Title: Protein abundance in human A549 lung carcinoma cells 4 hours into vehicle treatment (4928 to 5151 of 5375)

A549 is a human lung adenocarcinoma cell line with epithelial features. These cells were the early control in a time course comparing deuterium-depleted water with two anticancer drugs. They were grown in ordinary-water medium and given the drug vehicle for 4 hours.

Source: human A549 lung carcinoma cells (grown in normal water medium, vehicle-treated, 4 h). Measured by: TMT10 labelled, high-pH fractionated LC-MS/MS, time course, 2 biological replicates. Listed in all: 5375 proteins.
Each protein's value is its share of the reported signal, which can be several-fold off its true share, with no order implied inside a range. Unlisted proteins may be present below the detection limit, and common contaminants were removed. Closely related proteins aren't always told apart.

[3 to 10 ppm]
AACS
ADAM17
ADO
AFF4
ALAD
ALG3
ALKBH1
ALKBH2
ANKMY2
ANKRD52
ANKRD54
AP1S3
AP5S1
ARHGAP29
ARHGEF28
ARL4C
ARL6
ASF1A
ATF7
ATP2B2
ATP2B4
ATP5PF
AZI2
B4GALT7
BEND3
BIRC5
BPGM
C5orf22
CAAP1
CACUL1
CALCOCO2
CAPN7
CARD8
CASP2
CAVIN3
CBR4
CC2D1B
CCDC134
CCDC138
CCDC90B
CCNYL1
CDC45
CDCA2
CDK9
CEP78
CGAS
CHML
CLASRP
CLMN
CLP1
COL4A1/COL4A5
COQ4
COX20
COX6A1
CRIPT
CXorf38
CYFIP2
D2HGDH
DAB2
DAXX
DDA1
DERL2
DKK1
DNAJC5
DOHH
DPM3
EBP
ECSIT
EHHADH
ELOA
EML2
ENTPD6
ERCC4
ERICH5
EVL
FAM111B
FAM83D
FAT1
FBLL1
FBLN1
FBXO3
FHL3
FIGNL1
FLCN
FOSB
FOXRED1
FXN
GAN
GGACT
GLT8D1
GNAQ
GNB1L
GPC6
GPT2
GTPBP1
HAUS4
HDHD3
HECTD3
HS2ST1
HYCC1
IBTK
ICMT
IMPA2
IMPACT
IRAK1
IRF3
KATNB1
KDM1B
KDM5C/KDM5D
KIN
KTI12
LIPA
LPGAT1
LRCH3
LRIF1
LRRK1
LYRM4
MAGED1
MARS2
MCM10
MECR
MED20
MED27
MFGE8
MGAT2
Mgu
MID1IP1
MRM1
MTARC1
MTNAP1
N4BP1
NCOA2
NEIL2
NFYC
NHS
NSL1
NUBPL
PANK3
PBX1/PBX3
PCIF1
PDCD4
PDF
PECR
PHF23
PHKG2
PHRF1
PIGU
PLCH1
PLD2
PLEKHA5
POGLUT2
POM121/POM121C
POMK
POP4
PPFIBP2
PPP1R9A
PPP2CB
PRKAB1
PRMT7
PTCD2
PTS
RAB23
RABIF
RANGRF
RBFA
RBL1
RDH10
RELCH
RFK
RIPK2
RNF19A/RNF19B
RSRC1
RTL8C/RTL8A
RTN3
SDC4
SDF2
SESTD1
SF3B5
SIRT2
SLC30A6
SLC52A2
SLC7A6OS
SMAP1
SOX9
ST6GAL2
STARD13
STX12
STX6
SURF2
SYNC
TAF6L
TAPBP
TBC1D10A
TBC1D23
TFPI2
THAP11
THBS1
THTPA
TLCD1
TMBIM1
TOMM20
TRAPPC5
TRIT1
TRMT1
TSEN15
UBAP1
UBE2B
UGT1A8/UGT1A7/UGT1A9/…
VANGL1
VPS11
VPS16
WAPL
WDR89
XPNPEP3
YJU2
ZBTB11
ZBTB7A
ZC3H8
ZCCHC17
ZFHX3
ZFPL1
ZNF609
ZNF787
ZNHIT2